DNA-directed RNA polymerase subunit (polr2a) in Danio rerio

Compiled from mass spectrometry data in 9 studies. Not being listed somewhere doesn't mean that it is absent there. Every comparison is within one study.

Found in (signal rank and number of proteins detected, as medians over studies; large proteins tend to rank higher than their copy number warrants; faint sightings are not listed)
sperm  rank 380 of 4700 (1 study)
larval trunk  rank 880 of 5700 (1 study)
embryo  rank 1100 of 5700 (2 studies, 920 to 1200)
larva  rank 1400 of 6000 (1 study)
gastrointestinal tract  rank 780 of 1700 (1 study)
PAC2 cells  rank 1600 of 6400 (1 study)
atrium  rank 2400 of 5300 (1 study)
ventricle  rank 2500 of 5000 (1 study)
liver  rank 3000 of 5200 (1 study)